Title: PE P-38:7

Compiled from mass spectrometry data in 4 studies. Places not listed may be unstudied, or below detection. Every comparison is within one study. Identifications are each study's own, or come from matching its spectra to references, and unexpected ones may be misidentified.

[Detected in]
* thyroid (Homo sapiens) [1 study]
* blood plasma (Homo sapiens) [1 study]
* blood plasma (Rattus norvegicus) [1 study]
* hippocampus (Rattus norvegicus) [1 study]
* cortex (Rattus norvegicus) [1 study]
* hypothalamus (Rattus norvegicus) [1 study]
* gastrocnemius muscle (Rattus norvegicus) [1 study]
* skeletal muscle (vastus lateralis) (Rattus norvegicus) [1 study]
* heart (Rattus norvegicus) [1 study]
* kidney (Rattus norvegicus) [1 study]
* adrenal gland (Rattus norvegicus) [1 study]
* colon (Rattus norvegicus) [1 study]
* spleen (Rattus norvegicus) [1 study]
* ovary (Rattus norvegicus) [1 study]
* lung (Rattus norvegicus) [1 study]
* small intestine (Rattus norvegicus) [1 study]
* liver (Rattus norvegicus) [1 study]
* brown adipose tissue (Rattus norvegicus) [1 study]
* white adipose tissue (Rattus norvegicus) [1 study]
* vena cava (Rattus norvegicus) [1 study]

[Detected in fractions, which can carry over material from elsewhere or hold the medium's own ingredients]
* HT-29 cells, culture medium (Homo sapiens) [1 study]
* Caco-2 cells, culture medium (Homo sapiens) [1 study]